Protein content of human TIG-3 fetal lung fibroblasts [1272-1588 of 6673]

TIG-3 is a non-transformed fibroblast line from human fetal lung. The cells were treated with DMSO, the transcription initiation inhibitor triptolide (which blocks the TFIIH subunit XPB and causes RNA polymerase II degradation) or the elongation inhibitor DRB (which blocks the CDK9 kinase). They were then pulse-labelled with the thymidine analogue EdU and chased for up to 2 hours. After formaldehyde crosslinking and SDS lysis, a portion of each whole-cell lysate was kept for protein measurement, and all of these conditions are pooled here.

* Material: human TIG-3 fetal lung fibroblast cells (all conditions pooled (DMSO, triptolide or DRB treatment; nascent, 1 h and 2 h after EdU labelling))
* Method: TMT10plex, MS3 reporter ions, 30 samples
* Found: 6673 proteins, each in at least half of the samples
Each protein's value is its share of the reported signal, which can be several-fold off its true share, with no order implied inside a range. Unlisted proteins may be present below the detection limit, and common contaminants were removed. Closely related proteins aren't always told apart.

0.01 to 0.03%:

| gene | protein |
| --- | --- |
| A8K5C2 | MTOR-associated protein MEAK7 |
| AATF | Protein AATF |
| ABLIM3 | Actin-binding LIM protein 3 |
| ACADVL | Very long-chain specific acyl-CoA dehydrogenase, mitochondrial |
| ACOX1 | Peroxisomal acyl-coenzyme A oxidase 1 |
| ADH5 | Alcohol dehydrogenase class-3 |
| AKAP12 | A-kinase anchor protein 12 |
| APPL2 | DCC-interacting protein 13-beta |
| ARHGAP1 | Rho GTPase-activating protein 1 |
| ARL1 | ADP-ribosylation factor-like protein 1 |
| ATL3 | Atlastin-3 |
| ATP13A1 | Endoplasmic reticulum transmembrane helix translocase |
| ATP6V1H | V-type proton ATPase subunit H |
| BAG3 | BAG family molecular chaperone regulator 3 |
| BCAR1 | Breast cancer anti-estrogen resistance protein 1 |
| BCAS2 | Pre-mRNA-splicing factor SPF27 |
| BOP1 | Ribosome biogenesis protein BOP1 |
| BPTF | Nucleosome-remodeling factor subunit BPTF |
| BRD2 | Bromodomain-containing protein 2 |
| BRD4 | Bromodomain-containing protein 4 |
| BUD31 | Protein BUD31 homolog |
| CALM3/CALM2/CALM1 | Calmodulin-3 |
| CD109 | CD109 antigen |
| CD44 | CD44 antigen |
| CENPV | Centromere protein V |
| CFDP1 | Craniofacial development protein 1 |
| CHD1 | Chromodomain-helicase-DNA-binding protein 1 |
| CHD3 | Chromodomain-helicase-DNA-binding protein 3 |
| CHERP | Calcium homeostasis endoplasmic reticulum protein |
| CHORDC1 | Cysteine and histidine-rich domain-containing protein 1 |
| CMTR1 | Cap-specific mRNA (nucleoside-2'-O-)-methyltransferase 1 |
| CNDP2 | Cytosolic non-specific dipeptidase |
| COG1 | Conserved oligomeric Golgi complex subunit 1 |
| COG3 | Conserved oligomeric Golgi complex subunit 3 |
| COPS5 | COP9 signalosome complex subunit 5 |
| CPSF3 | Cleavage and polyadenylation specificity factor subunit 3 |
| CSNK2A2 | Casein kinase II subunit alpha' |
| CSTF2 | Cleavage stimulation factor subunit 2 |
| CTPS1 | CTP synthase 1 |
| CUL4A | Cullin-4A |
| CWC27 | Spliceosome-associated protein CWC27 homolog |
| CYB5R3 | NADH-cytochrome b5 reductase 3 |
| DDX24 | ATP-dependent RNA helicase DDX24 |
| DDX41 | Probable ATP-dependent RNA helicase DDX41 |
| DHX38 | Pre-mRNA-splicing factor ATP-dependent RNA helicase PRP16 |
| DHX57 | Putative ATP-dependent RNA helicase DHX57 |
| DIDO1 | Death-inducer obliterator 1 |
| DNAJC3 | DnaJ homolog subfamily C member 3 |
| DNTTIP2 | Deoxynucleotidyltransferase terminal-interacting protein 2 |
| DOCK1 | Dedicator of cytokinesis protein 1 |
| DOCK5 | Dedicator of cytokinesis protein 5 |
| DOP1B | Protein DOP1B |
| DRG2 | Developmentally-regulated GTP-binding protein 2 |
| DSG2 | Desmoglein-2 |
| DTWD1 | tRNA-uridine aminocarboxypropyltransferase 1 |
| EEF1E1 | Eukaryotic translation elongation factor 1 epsilon-1 |
| EIF2B1 | Translation initiation factor eIF2B subunit alpha |
| EIF4A2 | Eukaryotic initiation factor 4A-II |
| ELMO2 | Engulfment and cell motility protein 2 |
| ELOC | Elongin-C |
| EP400 | E1A-binding protein p400 |
| EXOC8 | Exocyst complex component 8 |
| EXOSC3 | Exosome complex component RRP40 |
| EXOSC9 | Exosome complex component RRP45 |
| FAM50A | Protein FAM50A |
| FAM98A | Protein FAM98A |
| FANCI | Fanconi anemia group I protein |
| FAP | Prolyl endopeptidase FAP |
| FARSA | Phenylalanine--tRNA ligase alpha subunit |
| FH | Fumarate hydratase, mitochondrial |
| FHL2 | Four and a half LIM domains protein 2 |
| FIP1L1 |  |
| FKBP9 | Peptidyl-prolyl cis-trans isomerase FKBP9 |
| FXR2 | RNA-binding protein FXR2 |
| FYCO1 | FYVE and coiled-coil domain-containing protein 1 |
| GEMIN4 | Gem-associated protein 4 |
| GIT2 | ARF GTPase-activating protein GIT2 |
| GJA1 | Gap junction alpha-1 protein |
| GK/GK3 | Glycerol kinase |
| GLG1 | Golgi apparatus protein 1 |
| GNAI2 | Guanine nucleotide-binding protein G(i) subunit alpha-2 |
| GNL3L | Guanine nucleotide-binding protein-like 3-like protein |
| GRIPAP1 | GRIP1-associated protein 1 |
| GRWD1 | Glutamate-rich WD repeat-containing protein 1 |
| GTF2F1 | General transcription factor IIF subunit 1 |
| GTF3C3 | General transcription factor 3C polypeptide 3 |
| HAT1 | Histone acetyltransferase type B catalytic subunit |
| HDGFL3 | Hepatoma-derived growth factor-related protein 3 |
| HM13 | Signal peptide peptidase |
| HMMR | Hyaluronan mediated motility receptor |
| HSD17B12 | Very-long-chain 3-oxoacyl-CoA reductase |
| HTATSF1 | 17S U2 SnRNP complex component HTATSF1 |
| IDH2 | Isocitrate dehydrogenase [NADP], mitochondrial |
| INPPL1 | Phosphatidylinositol 3,4,5-trisphosphate 5-phosphatase 2 |
| INTS1 | Integrator complex subunit 1 |
| INTS3 | Integrator complex subunit 3 |
| IRF2BPL | Probable E3 ubiquitin-protein ligase IRF2BPL |
| KDM3B | Lysine-specific demethylase 3B |
| KIAA0415 | KIAA0415 gene product |
| KIF20A | Kinesin-like protein KIF20A |
| KIF2A | Kinesin-like protein KIF2A |
| KRT18 | Keratin, type I cytoskeletal 18 |
| LACTB | Serine beta-lactamase-like protein LACTB, mitochondrial |
| LIMS1 | LIM and senescent cell antigen-like-containing domain protein 1 |
| LRCH3 | DISP complex protein LRCH3 |
| LRRC8C | Volume-regulated anion channel subunit LRRC8C |
| LSM14B | Protein LSM14 homolog B |
| MACROH2A2 | Core histone macro-H2A.2 |
| MAGED2 | Melanoma-associated antigen D2 |
| MAP3K20 | Mitogen-activated protein kinase kinase kinase 20 |
| MAP7D1 | MAP7 domain-containing protein 1 |
| MAPK1 | Mitogen-activated protein kinase 1 |
| MED23 | Mediator of RNA polymerase II transcription subunit 23 |
| METAP1 | Methionine aminopeptidase 1 |
| METTL3 | N(6)-adenosine-methyltransferase catalytic subunit METTL3 |
| MLEC | Malectin |
| MMS19 | MMS19 nucleotide excision repair protein homolog |
| MRPS27 | Small ribosomal subunit protein mS27 |
| MTOR | Serine/threonine-protein kinase mTOR |
| MYCBP2 | E3 ubiquitin-protein ligase MYCBP2 |
| NAA50 | N-alpha-acetyltransferase 50 |
| NCOR2 | Nuclear receptor corepressor 2 |
| NEDD4 |  |
| NEMF | Ribosome quality control complex subunit NEMF |
| NKRF | NF-kappa-B-repressing factor |
| NOC3L | Nucleolar complex protein 3 homolog |
| NOL7 | U3 small nucleolar RNA-associated protein NOL7 |
| NOM1 | Nucleolar MIF4G domain-containing protein 1 |
| NUP37 | Nucleoporin Nup37 |
| NUP50 | Nuclear pore complex protein Nup50 |
| NUP85 | Nuclear pore complex protein Nup85 |
| NUP88 | Nuclear pore complex protein Nup88 |
| OSBP | Oxysterol-binding protein 1 |
| P3H3 | Prolyl 3-hydroxylase 3 |
| PAK1IP1 | p21-activated protein kinase-interacting protein 1 |
| PARN | Poly(A)-specific ribonuclease PARN |
| PAWR | PRKC apoptosis WT1 regulator protein |
| PCOLCE | Procollagen C-endopeptidase enhancer 1 |
| PDGFRB | Platelet-derived growth factor receptor beta |
| PEBP1 | Phosphatidylethanolamine-binding protein 1 |
| PELP1 | Proline-, glutamic acid- and leucine-rich protein 1 |
| PLCG1 | 1-phosphatidylinositol 4,5-bisphosphate phosphodiesterase gamma-1 |
| PLIN3 | Perilipin-3 |
| PLXNB2 | Plexin-B2 |
| PML | Protein PML |
| PNO1 | RNA-binding protein PNO1 |
| PNPLA6 | Patatin-like phospholipase domain-containing protein 6 |
| POGZ | Pogo transposable element with ZNF domain |
| POLA1 | DNA polymerase alpha catalytic subunit |
| PPIL4 | Peptidyl-prolyl cis-trans isomerase-like 4 |
| PPP1R10 | Serine/threonine-protein phosphatase 1 regulatory subunit 10 |
| PPP1R21 | Protein phosphatase 1 regulatory subunit 21 |
| PPP2R2A | Serine/threonine-protein phosphatase 2A 55 kDa regulatory subunit B alpha isoform |
| PPP3CA | Protein phosphatase 3 catalytic subunit alpha |
| PRMT5 | Protein arginine N-methyltransferase 5 |
| PSMA6 | Proteasome subunit alpha type-6 |
| PTPN1 | Tyrosine-protein phosphatase non-receptor type 1 |
| PTPN12 | Tyrosine-protein phosphatase non-receptor type 12 |
| RAB3GAP1 | Rab3 GTPase-activating protein catalytic subunit |
| RAB5C | Ras-related protein Rab-5C |
| RAB8A | Ras-related protein Rab-8A |
| RACGAP1 | Rac GTPase-activating protein 1 |
| RAD23B | UV excision repair protein RAD23 homolog B |
| RALA | Ras-related protein Ral-A |
| RBM10 | RNA-binding protein 10 |
| RBM12 | RNA-binding protein 12 |
| RBM12B | RNA-binding protein 12B |
| RBM15 | RNA-binding protein 15 |
| RBM26 | RNA-binding protein 26 |
| RBM6 | RNA-binding protein 6 |
| RBPMS | RNA binding protein with multiple splicing |
| RFC1 | Replication factor C subunit 1 |
| RIC8A | Chaperone Ric-8A |
| RNH1 | Ribonuclease inhibitor |
| RPL22L1 | Ribosomal protein eL22-like |
| RPS15 | Small ribosomal subunit protein uS19 |
| RPS21 | Small ribosomal subunit protein eS21 |
| RPS27 | Small ribosomal subunit protein eS27 |
| RPS27L | Ribosomal protein eS27-like |
| RRM1 | Ribonucleoside-diphosphate reductase large subunit |
| RTCA | RNA 3'-terminal phosphate cyclase |
| S100A6 | Protein S100-A6 |
| SCRIB | Protein scribble homolog |
| SEC22B | Vesicle-trafficking protein SEC22b |
| SEC24A | Protein transport protein Sec24A |
| SEC24B | Protein transport protein Sec24B |
| SEPTIN8 | Septin-8 |
| SERPINE1 | Plasminogen activator inhibitor 1 |
| SH3PXD2B | SH3 and PX domain-containing protein 2B |
| SHCBP1 | SHC SH2 domain-binding protein 1 |
| SHROOM3 | Protein Shroom3 |
| SLC25A24 | Mitochondrial adenyl nucleotide antiporter SLC25A24 |
| SLC25A3 | Solute carrier family 25 member 3 |
| SLC3A2 | Amino acid transporter heavy chain SLC3A2 |
| SLC4A1AP | Kanadaptin |
| SLFN11 | Schlafen family member 11 |
| SLFN5 | Schlafen family member 5 |
| SMARCB1 | SWI/SNF-related matrix-associated actin-dependent regulator of chromatin subfamily B member 1 |
| SMC5 | Structural maintenance of chromosomes protein 5 |
| SMURF2 | E3 ubiquitin-protein ligase SMURF2 |
| SNU13 | NHP2-like protein 1 |
| SORD | Sorbitol dehydrogenase |
| SPECC1 | Cytospin-B |
| SPEN | Msx2-interacting protein |
| SPIN1 | Spindlin-1 |
| SRGAP1 | SLIT-ROBO Rho GTPase-activating protein 1 |
| SRP54 | Signal recognition particle subunit SRP54 |
| SRSF3 | Serine/arginine-rich splicing factor 3 |
| STAT6 | Signal transducer and activator of transcription 6 |
| STRN | Striatin |
| STRN3 | Striatin-3 |
| TBCE | Tubulin-specific chaperone E |
| TCAF1 | TRPM8 channel-associated factor 1 |
| THOC5 | THO complex subunit 5 |
| THY1 | Thy-1 membrane glycoprotein |
| TK1 | Thymidine kinase, cytosolic |
| TMTC3 | Protein O-mannosyl-transferase TMTC3 |
| TPT1 | Translationally-controlled tumor protein |
| TRAM1 | Translocating chain-associated membrane protein 1 |
| TSG101 | Tumor susceptibility gene 101 protein |
| UAP1 | UDP-N-acetylhexosamine pyrophosphorylase |
| UBE2M | NEDD8-conjugating enzyme Ubc12 |
| USP14 | Ubiquitin carboxyl-terminal hydrolase 14 |
| USP24 | Ubiquitin carboxyl-terminal hydrolase 24 |
| UTP11 | Probable U3 small nucleolar RNA-associated protein 11 |
| VPS11 | Vacuolar protein sorting-associated protein 11 homolog |
| VPS4A | Vacuolar protein sorting-associated protein 4A |
| WAPL | Wings apart-like protein homolog |
| WASHC4 | WASH complex subunit 4 |
| WDR18 | WD repeat-containing protein 18 |
| WDR82 | WD repeat-containing protein 82 |
| WTAP | Pre-mRNA-splicing regulator WTAP |
| XPO7 | Exportin-7 |
| XPOT | Exportin-T |
| XRCC1 | DNA repair protein XRCC1 |
| YBX1 | Y-box-binding protein 1 |
| YES1 | Tyrosine-protein kinase Yes |
| YME1L1 | ATP-dependent zinc metalloprotease YME1L1 |
| ZC3H11A | Zinc finger CCCH domain-containing protein 11A |
| ZC3H7B | Zinc finger CCCH domain-containing protein 7B |
| ZEB1 | Zinc finger E-box-binding homeobox 1 |
| ZMYND8 | MYND-type zinc finger-containing chromatin reader ZMYND8 |
| ZNF281 | Zinc finger protein 281 |
| ZNF598 | E3 ubiquitin-protein ligase ZNF598 |

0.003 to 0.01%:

| gene | name |
| --- | --- |
| ABR | Active breakpoint cluster region-related protein |
| ACOT7 | Cytosolic acyl coenzyme A thioester hydrolase |
| AGFG1 | Arf-GAP domain and FG repeat-containing protein 1 |
| AHCYL1 | S-adenosylhomocysteine hydrolase-like protein 1 |
| AHNAK2 | Protein AHNAK2 |
| AKT1 | RAC-alpha serine/threonine-protein kinase |
| ARFGAP1 | ADP-ribosylation factor GTPase-activating protein 1 |
| ARL6IP4 | ADP-ribosylation factor-like protein 6-interacting protein 4 |
| ASAP1 | Arf-GAP with SH3 domain, ANK repeat and PH domain-containing protein 1 |
| CDC42 | Cell division control protein 42 homolog |
| CHD8 | Chromodomain-helicase-DNA-binding protein 8 |
| CMAS | N-acylneuraminate cytidylyltransferase |
| CRNKL1 | Crooked neck-like protein 1 |
| CRYBG1 | Beta/gamma crystallin domain-containing protein 1 |
| CUX1 | Homeobox protein cut-like 1 |
| DDX54 | ATP-dependent RNA helicase DDX54 |
| DHX8 | ATP-dependent RNA helicase DHX8 |
| EIF4E | Eukaryotic translation initiation factor 4E |
| EPB41L3 | Band 4.1-like protein 3 |
| EPS8 | Epidermal growth factor receptor kinase substrate 8 |
| GBP1 | Guanylate-binding protein 1 |
| GOT2 | Aspartate aminotransferase, mitochondrial |
| GPC1 | Glypican-1 |
| GSK3B | Glycogen synthase kinase-3 beta |
| HSPE1 | 10 kDa heat shock protein, mitochondrial |
| ISY1 | Pre-mRNA-splicing factor ISY1 homolog |
| ITSN2 | Intersectin-2 |
| KIDINS220 | Kinase D-interacting substrate of 220 kDa |
| LRRC40 | Leucine-rich repeat-containing protein 40 |
| MPHOSPH6 | M-phase phosphoprotein 6 |
| MSI2 | RNA-binding protein Musashi homolog 2 |
| NBN | Nibrin |
| NCAPG2 | Condensin-2 complex subunit G2 |
| NCAPH | Condensin complex subunit 2 |
| NFKB2 | Nuclear factor NF-kappa-B p100 subunit |
| NUP43 | Nucleoporin Nup43 |
| OSBPL3 | Oxysterol-binding protein-related protein 3 |
| PABPN1 | Polyadenylate-binding protein 2 |
| PCNA | Proliferating cell nuclear antigen |
| PEAK1 | Inactive tyrosine-protein kinase PEAK1 |
| PGAM1/PGAM2 | Phosphoglycerate mutase 1 |
| POLR3A | DNA-directed RNA polymerase III subunit RPC1 |
| PPID | Peptidyl-prolyl cis-trans isomerase D |
| PSMD5 | 26S proteasome non-ATPase regulatory subunit 5 |
| PTCD3 | Small ribosomal subunit protein mS39 |
| RAB2A | Ras-related protein Rab-2A |
| RB1 | Retinoblastoma-associated protein |
| RBM19 | Probable RNA-binding protein 19 |
| RBPJ | Recombining binding protein suppressor of hairless |
| RCN1 | Reticulocalbin-1 |
| RCN2 | Reticulocalbin-2 |
| RFC3 | Replication factor C subunit 3 |
| RPL19 | Large ribosomal subunit protein eL19 |
| RPL36 | Large ribosomal subunit protein eL36 |
| RTF1 | RNA polymerase-associated protein RTF1 homolog |
| SCYL2 | SCY1-like protein 2 |
| SET | Protein SET |
| SETD3 | Actin-histidine N-methyltransferase |
| SLC2A1 | Solute carrier family 2, facilitated glucose transporter member 1 |
| SMARCD2 | SWI/SNF-related matrix-associated actin-dependent regulator of chromatin subfamily D member 2 |
| SMG1 | Serine/threonine-protein kinase SMG1 |
| SMPD4 |  |
| SPART | Spartin |
| SPTLC1 | Serine palmitoyltransferase 1 |
| SSBP1 | Single-stranded DNA-binding protein, mitochondrial |
| TAF15 | TATA-binding protein-associated factor 2N |
| TRAPPC8 | Trafficking protein particle complex subunit 8 |
| TRIM33 | E3 ubiquitin-protein ligase TRIM33 |
| TUBGCP3 | Gamma-tubulin complex component 3 |
| URB1 | Nucleolar pre-ribosomal-associated protein 1 |
| USP15 | Ubiquitin carboxyl-terminal hydrolase 15 |
| UTP25 | U3 small nucleolar RNA-associated protein 25 homolog |
| WDR11 | WD repeat-containing protein 11 |